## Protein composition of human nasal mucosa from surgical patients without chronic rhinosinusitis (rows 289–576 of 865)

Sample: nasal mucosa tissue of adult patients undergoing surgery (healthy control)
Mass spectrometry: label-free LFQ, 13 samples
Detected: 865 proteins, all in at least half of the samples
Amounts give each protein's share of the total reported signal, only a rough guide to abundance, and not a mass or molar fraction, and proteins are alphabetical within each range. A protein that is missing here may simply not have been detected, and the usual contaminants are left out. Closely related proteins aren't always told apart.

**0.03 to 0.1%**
BLVRB
CAPNS1
JCHAIN
RAP1B/RAP1BL
RPS14
TINAGL1

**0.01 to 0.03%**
A1BG
ACADVL
ACTR2
ADH5
AGT
AKR1B1
AKR1C1
ALDH1A2
ALDH2
ALDOC
ALOX15
ANPEP
ANXA11
ANXA4
ANXA7
APOB
APOH
APRT
ARCN1
ARF4
ARHGAP1
ARL6IP5
ARPC2
ARPC3
ARPC4
ARPC5
ATIC
ATP2A2
ATP2A3
ATP5F1C
ATP5F1D
ATP5PB
ATP5PF
ATP5PO
BANF1
BASP1
BCAM
BCAP31
CALU
CAND1
CAPG
CAPN1
CAPN2
CAPS
CAPZA1
CAPZA2
CAPZB
CBX3
CCT3
CCT4
CCT5
CCT6A
CCT8
CD44
CD81
CD9
CDC42
CMA1
CMPK1
COL18A1
COPA
COPB1
COPB2
COPG1
CORO1A
COX2
COX4I1
COX5B
COX7A2
CPA3
CRYZ
CS
CSTB
CTNNA1
CTNNB1
CYB5R3
DBI
DDT/DDTL
DDX17
DDX39B/DDX39A
DECR1
DLD
DPT
DYNC1H1
DYNLL1
ECHS1
EEF1B2
EMILIN1
ERLIN2
ESD
ESYT1
ETFA
F2
FBLN1
FBP1
FERMT2
FH
FHL1
FKBP1A/FKBP1C
FKBP2
FMO3
FSCN1
GGT5
GLO1
GLOD4
GNAI2
GNB2/GNB4
GPX3
GRHPR
GSR
GSTK1
GSTM2
GSTO1
H1-0
H2AC6/H2AC25/H2AC4
HADH
HADHB
HDGF
HINT1
HINT2
HK1
HLA-A
HNRNPH1
HNRNPL
HNRNPM
IGHG4
IGKV1-5
ILF2
ILF3
ILK
IMMT
ITGB1
KCTD12
KNG1
KPNB1
LAMB1
LAMP1
LMAN1
LMNB1
LTA4H
MACROH2A1
MIF
MVP
MYDGF
MYH10
MYL1
MYL4
MYLK
MYO1C
MZB1
NDRG1
NDRG2
NDUFS1
NHERF1
NID2
NONO
NUCB2
NUTF2
OLFML1
PCBP2
PCYOX1
PDHB
PFKL
PGD
PHB2
PNP
PPA1
PRDX4
PSMA1
PSMA2
PSMA3
PSMA5
PSMA6
PSMA7
PSMB3
PSME2
PTBP1
PTMA
PTMS
Q6ZVX0 cDNA FLJ41981 fis, clone SMINT2011888, highly similar to Protein Tro alpha1 H,myeloma
Q9UL88 Myosin-reactive immunoglobulin heavy chain variable region
RAB11B/RAB11A
RAB1B/RAB1C
RAB2A
RAB6A/RAB6B
RAB7A
RAC1
RAD23B
RAN
RBMX
RCN1
RHOA
RPL11
RPL12
RPL15
RPL21
RPL23
RPL23A
RPL27A
RPL30
RPL4
RPL5
RPL8
RPL9
RPS12
RPS17
RPS18
RPS19
RPS2
RPS21
RPS27A
RPS3A
RPS6
RPS7
RPS9
RSU1
RTCB
RTN4
S100A1
SAMHD1
SDHA
SEPTIN11
SEPTIN7
SEPTIN9
SERPINA3
SERPINF1
SERPING1
SFN
SFPQ
SH3BGRL
SH3BGRL3
SLC12A2
SLC25A3
SLPI
SND1
SOD3
SORD
SPCS1
SPCS2
ST13/ST13P5
STOM
STT3A
SUB1
SUCLG2
SYNCRIP
TCP1
THBS1
TMED2
TMED9
TPD52
TPP1
TPT1
TUBA1A/TUBA3E
TUBA4A
TUBB8
TYMP
UBE2L3
UBE2N/UBE2NL
UGP2
UQCRC1
UQCRC2
V9H1D9 Alpha globin
VCAN
VDAC1
VDAC2
WARS1
YWHAQ

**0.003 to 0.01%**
AKR7A2
AP2B1
ARPC1B
DCTN2
DHX9
DKFZp686C11235
GPX1
HNRNPAB
MCAM
PDCD6IP
PPA2
RPL13
RPS15A
THY1
TNS1